**PF1638, MEMO1 family protein PF1638, Pyrococcus furiosus**

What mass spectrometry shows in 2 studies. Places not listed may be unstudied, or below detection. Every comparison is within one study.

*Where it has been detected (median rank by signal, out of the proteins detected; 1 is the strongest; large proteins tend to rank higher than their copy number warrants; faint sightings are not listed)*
cultured cells	#240 of 780 (2 studies, 40 to 450)

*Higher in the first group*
Pyrococcus furiosus DSM 3638 cells; severe heat shock (2 h) vs control: 1.5-fold (n=2)
Pyrococcus furiosus DSM 3638 cells; severe heat shock (3 h) vs control: 1.6-fold (n=2)